Title: A0A287V7D1 Aconitate hydratase in Hordeum vulgare

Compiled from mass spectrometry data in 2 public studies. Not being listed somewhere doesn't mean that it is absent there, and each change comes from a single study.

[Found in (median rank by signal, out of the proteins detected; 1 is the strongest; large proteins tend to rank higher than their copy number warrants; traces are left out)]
- root [rank 160 of 1900 (1 study)]
- shoot [rank 190 of 1800 (1 study)]
- root tip [rank 470 of 3900 (1 study)]

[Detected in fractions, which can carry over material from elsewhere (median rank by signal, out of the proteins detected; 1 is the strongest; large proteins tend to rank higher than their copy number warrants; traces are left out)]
- root tip, chromosome-depleted fraction [rank 520 of 4200 (1 study)]
- root tip, chromosomes [rank 480 of 3400 (1 study)]